Title: Human embryonic stem cell-derived induced neurons at day 20: loss of five ER-phagy receptors versus wild type

Human H9 embryonic stem cells were converted into induced neurons and harvested at day 20 of differentiation. The mutant cells lack five ER-phagy receptors: FAM134A, FAM134B, FAM134C (RETREG3), TEX264 and CCPG1. These membrane proteins tether pieces of the endoplasmic reticulum to the autophagy machinery so they can be delivered to lysosomes for degradation. The comparison asks which ER proteins build up when this route of ER turnover is lost during neuronal remodelling.

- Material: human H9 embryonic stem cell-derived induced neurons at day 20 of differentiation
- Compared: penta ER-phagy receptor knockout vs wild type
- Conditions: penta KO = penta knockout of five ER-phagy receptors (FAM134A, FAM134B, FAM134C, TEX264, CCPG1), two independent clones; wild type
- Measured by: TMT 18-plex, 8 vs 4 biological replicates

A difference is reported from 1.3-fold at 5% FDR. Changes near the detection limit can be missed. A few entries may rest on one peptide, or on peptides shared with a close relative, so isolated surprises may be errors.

Of 6075 proteins compared, 47 were higher and 13 lower in “penta KO” than in “wild type”.

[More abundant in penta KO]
- Probable E3 ubiquitin-protein ligase MID2 (MID2); 1.7-fold, q=2e-06
- Protein Shroom2 (SHROOM2); 1.6-fold, q=3e-06
- Stromal cell-derived factor 2-like protein 1 (SDF2L1); 1.6-fold, q=0.03
- High mobility group protein HMGI-C (HMGA2); 1.6-fold, q=0.005
- Seipin (BSCL2); 1.6-fold, q=7e-05
- Superoxide dismutase [Cu-Zn] (SOD1); 1.5-fold, q=0.04
- Nucleosome assembly protein 1-like 1 (NAP1L1); 1.5-fold, q=0.04
- Calumenin (CALU); 1.5-fold, q=4e-05
- LRP chaperone MESD (MESD); 1.5-fold, q=9e-05
- Neudesin (NENF); 1.5-fold, q=6e-05
- Protein O-glucosyltransferase 3 (POGLUT3); 1.5-fold, q=8e-06
- GDP-fucose protein O-fucosyltransferase 1 (POFUT1); 1.5-fold, q=0.0001
- Fatty acid-binding protein, brain (FABP7); 1.5-fold, q=0.01
- Cellular retinoic acid-binding protein 1 (CRABP1); 1.5-fold, q=0.0005
- Reticulocalbin-1 (RCN1); 1.4-fold, q=0.001
- Alpha-2-macroglobulin receptor-associated protein (LRPAP1); 1.4-fold, q=3e-05
- Protein canopy homolog 3 (CNPY3); 1.4-fold, q=3e-08
- UPF0449 protein C19orf25 (C19orf25); 1.4-fold, q=0.03
- Serpin H1 (SERPINH1); 1.4-fold, q=5e-06
- Thioredoxin domain-containing protein 5 (TXNDC5); 1.4-fold, q=2e-07
- Protein canopy homolog 2 (CNPY2); 1.4-fold, q=5e-06
- Inositol polyphosphate 5-phosphatase K (INPP5K); 1.4-fold, q=7e-07
- Receptor expression-enhancing protein 5 (REEP5); 1.4-fold, q=0.001
- Reticulocalbin-2 (RCN2); 1.4-fold, q=9e-07
- Testican-2 (SPOCK2); 1.4-fold, q=0.004
- Lipid droplet assembly factor 1 (LDAF1); 1.4-fold, q=0.0005
- Protein disulfide-isomerase A6 (PDIA6); 1.4-fold, q=5e-06
- Mesencephalic astrocyte-derived neurotrophic factor (MANF); 1.4-fold, q=0.0001
- Calponin-2 (CNN2); 1.4-fold, q=0.001
- Follistatin-related protein 1 (FSTL1); 1.4-fold, q=0.005
- Ras-related protein Rab-18 (RAB18); 1.4-fold, q=2e-07
- Protein FAM107B (FAM107B); 1.4-fold, q=0.03
- Protein canopy homolog 4 (CNPY4); 1.4-fold, q=1e-05
- Translocation protein SEC62 (SEC62); 1.3-fold, q=0.0001
- Beta-1,3-glucosyltransferase (B3GLCT); 1.3-fold, q=3e-05
- Peptidyl-prolyl cis-trans isomerase FKBP14 (FKBP14); 1.3-fold, q=0.0007
- Peptidyl-prolyl cis-trans isomerase FKBP7 (FKBP7); 1.3-fold, q=2e-05
- Endoplasmic reticulum resident protein 29 (ERP29); 1.3-fold, q=6e-05
- Sigma intracellular receptor 2 (TMEM97); 1.3-fold, q=0.02
- Erlin-2 (ERLIN2); 1.3-fold, q=8e-06
- GDH/6PGL endoplasmic bifunctional protein (H6PD); 1.3-fold, q=3e-06
- K7ELL7_HUMAN Glucosidase 2 subunit beta (PRKCSH); 1.3-fold, q=7e-05
- Protein disulfide-isomerase (P4HB); 1.3-fold, q=1e-06
- Sarcoplasmic/endoplasmic reticulum calcium ATPase 1 (ATP2A1); 1.3-fold, q=0.0005
- Transmembrane protein 120B (TMEM120B); 1.3-fold, q=0.0006
- Transforming growth factor beta-1 proprotein (TGFB1); 1.3-fold, q=5e-05
- DDRGK domain-containing protein 1 (DDRGK1); 1.3-fold, q=0.0005

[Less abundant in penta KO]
- Quinone oxidoreductase (CRYZ); 20-fold, q=7e-06
- Reticulophagy regulator 3 (RETREG3); 17-fold, q=7e-07
- Testis-expressed protein 264 (TEX264); 8.4-fold, q=2e-07
- Heat shock 70 kDa protein 6 (HSPA6); 1.5-fold, q=1e-07
- HSP71_HUMAN Heat shock 70 kDa protein 1A/1B (HSPA1A); 1.5-fold, q=2e-08
- Cytochrome c oxidase subunit 5B, mitochondrial (COX5B); 1.4-fold, q=0.02
- L-lactate dehydrogenase A chain (LDHA); 1.4-fold, q=8e-06
- Receptor expression-enhancing protein 3 (REEP3); 1.4-fold, q=0.0005
- Fibronectin type III domain-containing protein 1 (FNDC1); 1.4-fold, q=0.007
- Sphingomyelin phosphodiesterase 3 (SMPD3); 1.3-fold, q=9e-07
- Receptor expression-enhancing protein 2 (REEP2); 1.3-fold, q=0.0002
- NADH dehydrogenase [ubiquinone] 1 beta subcomplex subunit 9 (NDUFB9); 1.3-fold, q=0.009
- NT-3 growth factor receptor (NTRK3); 1.3-fold, q=0.0003

Many of the proteins that rise are ER-resident lumenal chaperones and folding factors, such as calumenin, reticulocalbins 1 and 2, PDIA6, SERPINH1, MANF, SDF2L1 and the canopy proteins, along with the tubule-shaping protein REEP5. This fits slower autophagic clearance of the ER. RETREG3 (FAM134C) and TEX264 fall sharply, as expected for deleted genes. The large drop in CRYZ has no obvious link to ER-phagy and may come from the engineered clonal lineage, since both knockout clones were derived from edited stem cells.